Tc00.1047053504199.20, P25-alpha, Trypanosoma cruzi

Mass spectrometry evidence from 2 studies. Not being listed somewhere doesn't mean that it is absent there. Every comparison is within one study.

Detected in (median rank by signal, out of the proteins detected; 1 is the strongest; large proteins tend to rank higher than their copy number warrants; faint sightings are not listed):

cultured cells (Trypanosoma cruzi with Rattus norvegicus) [no. 150 of 3100 (1 study)]
cultured cells [no. 150 of 1900 (1 study)]
cultured cells [no. 300 of 2600 (2 studies, 110 to 490)]

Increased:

metacyclic trypomastigotes vs epimastigotes, in Trypanosoma cruzi Sylvio X10 metacyclic trypomastigotes purified from culture vs Trypanosoma cruzi Sylvio X10 epimastigotes from axenic culture: 4.5-fold (n=4)
amastigotes vs epimastigotes, in Trypanosoma cruzi Sylvio X10 amastigotes purified from infected H9-C2 cardiomyocyte cultures vs Trypanosoma cruzi Sylvio X10 epimastigotes from axenic culture: 2.4-fold (n=4)
cell-derived trypomastigotes vs epimastigotes, in Trypanosoma cruzi Sylvio X10 cell culture-derived trypomastigotes from infected H9-C2 cardiomyocyte cultures vs Trypanosoma cruzi Sylvio X10 epimastigotes from axenic culture: 4-fold (n=4)